Title: HNRNPA3 – RRM domain-containing protein, Felis catus

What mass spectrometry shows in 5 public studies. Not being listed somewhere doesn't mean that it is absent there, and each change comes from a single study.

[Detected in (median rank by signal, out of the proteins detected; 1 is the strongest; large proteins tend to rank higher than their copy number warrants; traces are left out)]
oocytes; no. 360 of 3200 (1 study)
brain; no. 330 of 1300 (1 study)
connective tissue; no. 400 of 1800 (1 study)
renal medulla; no. 650 of 2400 (1 study)
renal cortex; no. 910 of 2600 (1 study)
blood serum; no. 1100 of 1600 (1 study)